## Polar metabolites and lipids in liver of C57BL/6J mice after cervical dislocation

Livers were taken from fasted adult male C57BL/6J mice immediately after cervical dislocation and frozen in liquid nitrogen within about three minutes. Pulverized tissue was extracted in methanol, chloroform and water and analysed by HILIC LC-MS in negative ion mode, which detects polar metabolites together with some phospholipids.

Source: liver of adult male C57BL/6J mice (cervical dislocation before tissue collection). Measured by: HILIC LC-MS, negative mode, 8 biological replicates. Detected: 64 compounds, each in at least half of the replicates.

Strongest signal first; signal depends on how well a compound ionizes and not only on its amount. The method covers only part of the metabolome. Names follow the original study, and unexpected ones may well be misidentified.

rank,molecule
1,PI 38:4
2,Glutathione
3,Taurine
4,PE 38:6
5,PE 38:4
6,Gluconic acid
7,PS 40:6
8,Glutamine
9,PC 34:2
10,PE 40:6
11,PS 38:4
12,myo-Inositol
13,Glycerol 3-phosphate
14,AMP
15,Malic acid
16,Leucine or Isoleucine
17,PC 38:6
18,ADP
19,Glutamic acid
20,Xanthine
21,PC 36:4
22,PE O-40:6
23,PE O-38:6
24,Succinic acid
25,Phenylalanine
26,Glutathione disulfide
27,Hexose phosphate
28,Uridine
29,Histidine
30,Stearic acid
31,Arginine
32,N-Acetylornithine
33,Valine
34,NAD+
35,Acetoacetic acid
36,Citric acid
37,Adenine
38,Palmitic acid
39,Hypoxanthine
40,Ribulose 5-phosphate or Ribose 5-phosphate
41,Aspartic acid
42,ATP
43,Tryptophan
44,Tyrosine
45,Proline
46,Lactic acid
47,Uracil
48,Xanthosine
49,Pantothenic acid
50,Lysine
51,4-Aminobenzoic acid or Anthranilic acid
52,Methionine
53,Threonine
54,Oleic acid
55,Ornithine
56,Asparagine
57,Alanine
58,Glycine
59,2-Oxoglutaric acid
60,Serine
61,3-Phosphoglyceric acid
62,Guanine
63,Citrulline
64,Phosphocreatine

Among the strongest signals are glutathione, taurine and several phospholipid species, including PI 38:4 and PE 38:6. Phosphocreatine is near the bottom, as expected for liver, which relies little on the creatine kinase system. Peak areas also depend on how well each compound ionizes, so the ranking is not a measure of relative amounts.